Title: Equus caballus EZR (Ezrin)

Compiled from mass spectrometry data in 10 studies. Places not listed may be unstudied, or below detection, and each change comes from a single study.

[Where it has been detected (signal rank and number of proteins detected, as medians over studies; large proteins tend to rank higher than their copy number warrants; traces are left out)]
• uterine fluid [no. 14 of 360 (1 study)]
• yolk sac fluid [no. 20 of 660 (1 study)]
• dental pulp [no. 62 of 880 (1 study)]
• seminal plasma [no. 70 of 550 (1 study)]
• right atrium [no. 370 of 3900 (2 studies, 260 to 480)]
• left ventricle [no. 440 of 3600 (2 studies, 290 to 590)]
• right ventricle [no. 510 of 4600 (1 study)]
• endometrium [no. 340 of 2000 (1 study)]
• left atrium [no. 450 of 3100 (3 studies, 220 to 460)]
• myofibroblasts [no. 560 of 3200 (1 study)]
• articular cartilage [no. 590 of 3000 (1 study)]
• deep digital flexor tendon [no. 780 of 3900 (1 study)]
• superficial digital flexor tendon [no. 990 of 4600 (1 study)]
• common digital extensor tendon [no. 1100 of 3800 (1 study)]